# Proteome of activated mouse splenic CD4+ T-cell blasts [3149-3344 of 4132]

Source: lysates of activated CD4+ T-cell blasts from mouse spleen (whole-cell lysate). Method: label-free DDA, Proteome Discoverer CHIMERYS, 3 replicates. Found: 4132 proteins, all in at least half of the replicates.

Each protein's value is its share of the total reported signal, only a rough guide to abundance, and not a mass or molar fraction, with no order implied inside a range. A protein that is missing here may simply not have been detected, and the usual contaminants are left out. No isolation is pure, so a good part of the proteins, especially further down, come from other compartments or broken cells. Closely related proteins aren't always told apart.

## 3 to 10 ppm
• Iron-sulfur clusters transporter ABCB7, mitochondrial (Abcb7); known location: mitochondrion
• Acyl-coenzyme A thioesterase 8 (Acot8); known location: peroxisome
• Apoptosis-enhancing nuclease (Aen); known location: nucleus and nucleolus
• 1-acyl-sn-glycerol-3-phosphate acyltransferase gamma (Agpat3); known location: endoplasmic reticulum and nucleus
• A-kinase anchor protein 9 (Akap9); known location: Golgi and cytoplasm
• Aldehyde dehydrogenase family 3 member A2 (Aldh3a2); known location: membrane and microsome membrane
• RNA demethylase ALKBH5 (Alkbh5); known location: nucleus
• Anaphase-promoting complex subunit 5 (Anapc5); known location: nucleus and cytoplasm
• AP-3 complex subunit sigma-1 (Ap3s1); known location: Golgi and cytoplasmic vesicle membrane
• AT-rich interactive domain-containing protein 4B (Arid4b); known location: nucleus
• Ankyrin repeat and SOCS box protein 6 (Asb6); known location: cytoplasm
• BPTF-associated chromatin complex component 1 (Bacc1); known location: nucleus
• B-cell CLL/lymphoma 7 protein family member C (Bcl7c)
• BCL-6 corepressor (Bcor); known location: nucleus
• Bone marrow stromal antigen 2 (Bst2); known location: Golgi and cell membrane
• Capping protein, Arp2/3 and myosin-I linker protein 2 (Carmil2); known location: cytoplasm and cytoskeleton
• Carnosine N-methyltransferase (Carnmt1); known location: cytoplasm and cytosol
• Protein Daple (Ccdc88c); known location: cytoplasm and cell junction
• C-C chemokine receptor type 7 (Ccr7); known location: cell membrane
• Vacuolar fusion protein CCZ1 homolog (Ccz1); known location: lysosome
• OX-2 membrane glycoprotein (Cd200); known location: cell membrane
• Leukocyte antigen CD37 (Cd37); known location: cell membrane
• Cell division cycle-associated protein 3 (Cdca3); known location: cytoplasm and cytosol
• Sororin (Cdca5); known location: nucleus and chromosome
• Cell division cycle-associated 7-like protein (Cdca7l); known location: cytoplasm and nucleus
• Centromere protein O (Cenpo); known location: nucleus and chromosome
• Choline/ethanolaminephosphotransferase 1 (Cept1); known location: endoplasmic reticulum and nucleus
• Calcineurin B homologous protein 1 (Chp1); known location: nucleus and cytoplasm
• Claudin domain-containing protein 1 (Cldnd1); known location: cell junction and tight junction
• Bis(monoacylglycero)phosphate synthase CLN5 (Cln5); known location: lysosome and membrane
• CKLF-like MARVEL transmembrane domain-containing protein 7 (Cmtm7); known location: membrane
• COMM domain-containing protein 4 (Commd4); known location: cytoplasm and nucleus
• Casein kinase I isoform gamma-3 (Csnk1g3); known location: cytoplasm
• Cullin-4A (Cul4a)
• Disheveled-associated activator of morphogenesis 1 (Daam1); known location: cytoplasm and cytoskeleton
• Lariat debranching enzyme (Dbr1); known location: nucleus
• DDB1- and CUL4-associated factor 5 (Dcaf5)
• DDB1- and CUL4-associated factor 7 (Dcaf7); known location: cytoplasm and nucleus
• DNA damage-binding protein 2 (Ddb2); known location: nucleus and chromosome
• Disco-interacting protein 2 homolog A (Dip2a); known location: cell membrane and mitochondrion
• Protein Dr1 (Dr1); known location: nucleus
• Dynein light chain 2, cytoplasmic (Dynll2); known location: cytoplasm and cytoskeleton
• Ethylmalonyl-CoA decarboxylase (Echdc1); known location: cytoplasm and cytosol
• Early growth response protein 3 (Egr3); known location: nucleus
• Eukaryotic translation initiation factor 4E type 3 (Eif4e3)
• Elongator complex protein 5 (Elp5); known location: nucleus and cytoplasm
• ER membrane protein complex subunit 8 (Emc8); known location: endoplasmic reticulum
• Beta-enolase (Eno3); known location: cytoplasm
• Ectonucleotide pyrophosphatase/phosphodiesterase family member 1 (Enpp1); known location: cell membrane and basolateral cell membrane
• Eomesodermin homolog (Eomes); known location: nucleus
• ERO1-like protein beta (Ero1b); known location: endoplasmic reticulum
• Persulfide dioxygenase ETHE1, mitochondrial (Ethe1); known location: cytoplasm and nucleus
• Protein FAM107B (Fam107b)
• Protein FAM177A1 (Fam177a1)
• Protein fem-1 homolog B (Fem1b); known location: cytoplasm and nucleus
• 40S small subunit processome assembly factor 1 (Fsaf1); known location: chromosome and nucleus
• Guanylate-binding protein 5 (Gbp5); known location: cytoplasmic vesicle membrane and Golgi
• Glutaryl-CoA dehydrogenase, mitochondrial (Gcdh); known location: mitochondrion
• Glycerophosphodiester phosphodiesterase 1 (Gde1); known location: cell membrane and cytoplasmic vesicle membrane
• Gem-associated protein 2 (Gemin2); known location: nucleus and gem
• Gamma-glutamyl hydrolase (Ggh); known location: secreted and extracellular space
• GRB10-interacting GYF protein 1 (Gigyf1)
• Glioma pathogenesis-related protein 1 (Glipr1); known location: membrane
• Glucocorticoid modulatory element-binding protein 1 (Gmeb1); known location: nucleus and cytoplasm
• GMP reductase 2 (Gmpr2)
• Guanine nucleotide-binding protein G(I)/G(S)/G(O) subunit gamma-5 (Gng5); known location: cell membrane
• Golgin subfamily A member 7 (Golga7); known location: Golgi
• Vesicle transport protein GOT1B (Golt1b); known location: Golgi
• G-rich sequence factor 1 (Grsf1); known location: mitochondrion
• 11-beta-hydroxysteroid dehydrogenase 1 (Hsd11b1); known location: endoplasmic reticulum
• Isoamyl acetate-hydrolyzing esterase 1 homolog (Iah1)
• Isocitrate dehydrogenase [NADP] cytoplasmic (Idh1); known location: cytoplasm and cytosol
• Interferon-activable protein 203 (Ifi203); known location: nucleus
• Integrator complex subunit 8 (Ints8); known location: nucleus and chromosome
• Integrin alpha-3 (Itga3); known location: cell membrane and cell projection
• Lysine-specific demethylase 3B (Kdm3b); known location: nucleus
• Kinesin-like protein KIF14 (Kif14); known location: nucleus and cytoplasm
• Neural cell adhesion molecule L1 (L1cam); known location: cell membrane and cell projection
• Linker for activation of T-cells family member 1 (Lat); known location: cell membrane
• Lipopolysaccharide-responsive and beige-like anchor protein (Lrba); known location: cell membrane and endoplasmic reticulum
• U6 snRNA-associated Sm-like protein LSm6 (Lsm6); known location: cytoplasm and nucleus
• Protein LTV1 homolog (Ltv1)
• Muscleblind-like protein 3 (Mbnl3); known location: nucleus and cytoplasm
• Mediator of RNA polymerase II transcription subunit 15 (Med15); known location: cytoplasm and nucleus
• 7SK snRNA methylphosphate capping enzyme (Mepce); known location: nucleus
• Muskelin (Mkln1); known location: cytoplasm and cytosol
• CDK-activating kinase assembly factor MAT1 (Mnat1); known location: nucleus
• Large ribosomal subunit protein uL2m (Mrpl2); known location: mitochondrion
• Large ribosomal subunit protein uL22m (Mrpl22); known location: mitochondrion
• Large ribosomal subunit protein uL24m (Mrpl24); known location: mitochondrion
• Large ribosomal subunit protein bL28m (Mrpl28); known location: mitochondrion
• Large ribosomal subunit protein mL40 (Mrpl40); known location: mitochondrion
• Large ribosomal subunit protein mL43 (Mrpl43); known location: mitochondrion
• Small ribosomal subunit protein mS31 (Mrps31); known location: mitochondrion
• N-alpha-acetyltransferase 20 (Naa20); known location: cytoplasm and nucleus
• N-acylneuraminate-9-phosphatase (Nanp)
• Nibrin (Nbn); known location: nucleus and chromosome
• Adaptin ear-binding coat-associated protein 2 (Necap2); known location: cytoplasmic vesicle and clathrin-coated vesicle membrane
• E3 ubiquitin-protein ligase NEDD4-like (Nedd4l); known location: cytoplasm and Golgi
• Glycylpeptide N-tetradecanoyltransferase 2 (Nmt2); known location: cytoplasm and membrane
• NPC intracellular cholesterol transporter 1 (Npc1); known location: late endosome membrane and lysosome
• Non-structural maintenance of chromosomes element 1 homolog (Nsmce1); known location: nucleus and chromosome
• Non-structural maintenance of chromosomes element 3 homolog (Nsmce3); known location: cytoplasm and nucleus
• FMR1-interacting protein NUFIP1 (Nufip1); known location: nucleus
• Protein numb homolog (Numb); known location: cell membrane and endosome membrane
• Nucleoredoxin (Nxn); known location: cytoplasm and cytosol
• Oxysterol-binding protein-related protein 8 (Osbpl8); known location: endoplasmic reticulum and nucleus
• Mitochondrial inner membrane protein OXA1L (Oxa1l); known location: mitochondrion
• Platelet-activating factor acetylhydrolase IB subunit alpha1 (Pafah1b3); known location: cytoplasm
• Poly(ADP-ribose) glycohydrolase (Parg); known location: nucleus
• Protein mono-ADP-ribosyltransferase PARP10 (Parp10); known location: cytoplasm and nucleus
• PAS domain-containing serine/threonine-protein kinase (Pask); known location: cytoplasm and nucleus
• Cytoplasmic phosphatidylinositol transfer protein 1 (Pitpnc1); known location: cytoplasm and nucleus
• Putative phospholipase B-like 2 (Plbd2); known location: lysosome
• Pleckstrin homology domain-containing family O member 2 (Plekho2)
• DNA polymerase beta (Polb); known location: nucleus and cytoplasm
• DNA polymerase epsilon subunit 2 (Pole2); known location: nucleus
• DNA polymerase subunit gamma-1 (Polg); known location: mitochondrion
• Nuclear envelope pore membrane protein POM 121 (Pom121); known location: nucleus and nuclear pore complex
• Inositol hexakisphosphate and diphosphoinositol-pentakisphosphate kinase 2 (Ppip5k2); known location: cytoplasm and cytosol
• Perforin-1 (Prf1); known location: cytolytic granule and secreted
• Proteasome assembly chaperone 3 (Psmg3)
• PWWP domain-containing DNA repair factor 3A (Pwwp3a); known location: nucleus
• Uncharacterized protein CXorf38 homolog (Q8C5K5)
• Transmembrane protein C16orf54 homolog (Q8C708); known location: membrane
• Queuine tRNA-ribosyltransferase accessory subunit 2 (Qtrt2); known location: cytoplasm and mitochondrion
• RNA-binding protein 4 (Rbm4); known location: nucleus and nucleolus
• RNA-binding motif, single-stranded-interacting protein 1 (Rbms1); known location: nucleus
• Rho-related GTP-binding protein RhoH (Rhoh); known location: cytoplasm and cell membrane
• Mitochondrial Rho GTPase 1 (Rhot1); known location: mitochondrion
• RILP-like protein 1 (Rilpl1); known location: cytoplasm and cytosol
• Ribosomal oxygenase 1 (Riox1); known location: nucleus and nucleolus
• Ribonuclease H2 subunit C (Rnaseh2c); known location: nucleus
• E3 ubiquitin-protein ligase RNF31 (Rnf31); known location: cytoplasm
• mRNA-capping enzyme (Rngtt); known location: nucleus
• Ribosomal RNA-processing protein 8 (Rrp8); known location: nucleus and nucleolus
• NAD(P)H oxidoreductase RTN4IP1, mitochondrial (Rtn4ip1); known location: mitochondrion
• Protein SAAL1 (Saal1); known location: nucleus
• Scaffold attachment factor B2 (Safb2); known location: cytoplasm and nucleus
• SR-related and CTD-associated factor 4 (Scaf4); known location: nucleus
• Selenocysteine insertion sequence-binding protein 2 (Secisbp2); known location: cytoplasm and nucleus
• Semaphorin-7A (Sema7a); known location: cell membrane
• Serine incorporator 1 (Serinc1); known location: endoplasmic reticulum
• Histone-lysine N-methyltransferase SETD1A (Setd1a); known location: nucleus and chromosome
• Swi5-dependent recombination DNA repair protein 1 homolog (Sfr1); known location: nucleus
• Endophilin-B2 (Sh3glb2); known location: cytoplasm
• Sodium bicarbonate cotransporter 3 (Slc4a7); known location: basolateral cell membrane and apical cell membrane
• Ribosome biogenesis protein SLX9 homolog (Slx9); known location: nucleus and nucleolus
• Mothers against decapentaplegic homolog 2 (Smad2); known location: cytoplasm and nucleus
• Stromal membrane-associated protein 1 (Smap1); known location: cell membrane
• SWI/SNF-related matrix-associated actin-dependent regulator of chromatin subfamily D member 1 (Smarcd1); known location: nucleus
• Telomerase-binding protein EST1A (Smg6); known location: nucleus and nucleolus
• Acid sphingomyelinase-like phosphodiesterase 3b (Smpdl3b); known location: secreted and cell membrane
• Synaptosomal-associated protein 23 (Snap23); known location: cell membrane and synapse
• Sequestosome-1 (Sqstm1); known location: cytoplasmic vesicle and autophagosome
• Splicing regulatory glutamine/lysine-rich protein 1 (Srek1); known location: nucleus
• Single-stranded DNA-binding protein 3 (Ssbp3); known location: nucleus
• STAM-binding protein (Stambp); known location: nucleus and membrane
• AMSH-like protease (Stambpl1)
• CST complex subunit STN1 (Stn1); known location: nucleus and chromosome
• Transcription elongation factor SPT4-A (Supt4h1a); known location: nucleus
• E3 ubiquitin-protein ligase synoviolin (Syvn1); known location: endoplasmic reticulum
• Serine/threonine-protein kinase TAO1 (Taok1); known location: cytoplasm
• TBC1 domain family member 1 (Tbc1d1); known location: nucleus
• Serine/threonine-protein kinase TBK1 (Tbk1); known location: cytoplasm
• T-box transcription factor TBX21 (Tbx21); known location: nucleus
• Transforming growth factor beta-1 proprotein (Tgfb1); known location: secreted and extracellular space
• Mitochondrial import inner membrane translocase subunit Tim17-B (Timm17b); known location: mitochondrion
• Serine/threonine-protein kinase tousled-like 1 (Tlk1); known location: nucleus
• Transmembrane protein 209 (Tmem209); known location: membrane and nucleus
• Tumor necrosis factor ligand superfamily member 8 (Tnfsf8); known location: membrane
• TNFAIP3-interacting protein 2 (Tnip2); known location: cytoplasm
• Transportin-2 (Tnpo2); known location: cytoplasm and nucleus
• E3 ubiquitin-protein ligase TRAF7 (Traf7); known location: cytoplasmic vesicle and cytoplasm
• Tripartite motif-containing protein 12A (Trim12a); known location: cytoplasm
• E3 ubiquitin-protein ligase TRIM56 (Trim56); known location: cytoplasm
• Tetratricopeptide repeat protein 38 (Ttc38)
• Ubiquitin-conjugating enzyme E2 E1 (Ube2e1); known location: nucleus
• Ubiquitin-conjugating enzyme E2 G1 (Ube2g1)
• UBX domain-containing protein 4 (Ubxn4); known location: endoplasmic reticulum and nucleus
• Cytochrome b-c1 complex subunit 8 (Uqcrq); known location: mitochondrion
• Nucleolar pre-ribosomal-associated protein 1 (Urb1); known location: nucleus and nucleolus
• Ubiquitin carboxyl-terminal hydrolase 47 (Usp47); known location: cytoplasm
• Ubiquitin carboxyl-terminal hydrolase 8 (Usp8); known location: cytoplasm and nucleus
• Deubiquitinating protein VCPIP1 (Vcpip1); known location: nucleus and cytoplasm
• Vacuolar protein sorting-associated protein 33B (Vps33b); known location: late endosome membrane and lysosome
• Serine/threonine-protein kinase VRK2 (Vrk2); known location: cytoplasm and endoplasmic reticulum
• Serine/threonine-protein kinase VRK3 (Vrk3); known location: nucleus and cytoplasm
• von Willebrand factor A domain-containing protein 8 (Vwa8); known location: mitochondrion
• WW domain-binding protein 2 (Wbp2); known location: cytoplasm and nucleus
• Protein Wiz (Wiz); known location: nucleus
• Xanthine dehydrogenase/oxidase (Xdh); known location: cytoplasm and peroxisome
• Solute carrier family 53 member 1 (Xpr1); known location: cell membrane
• Zinc finger protein 260 (Znf260); known location: nucleus
• Cytoplasmic 60S subunit biogenesis factor ZNF622 (Znf622); known location: cytoplasm and nucleus
• Zinc finger ZZ-type and EF-hand domain-containing protein 1 (Zzef1)